## Bos taurus SNRPN – Small nuclear ribonucleoprotein-associated protein N [Q17QN3]

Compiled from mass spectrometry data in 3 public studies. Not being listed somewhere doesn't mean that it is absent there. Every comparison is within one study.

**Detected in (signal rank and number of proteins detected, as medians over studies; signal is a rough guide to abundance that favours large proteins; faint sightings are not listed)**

• blastocyst	no. 700 of 2300 (1 study)
• MDBK cells (Bos taurus with Caprine alphaherpesvirus 1)	no. 1200 of 3100 (1 study)
• MDBK cells	no. 1200 of 3100 (1 study)
• soft palate epithelial cells (Bos taurus with Foot-and-mouth disease virus)	no. 1700 of 2400 (1 study)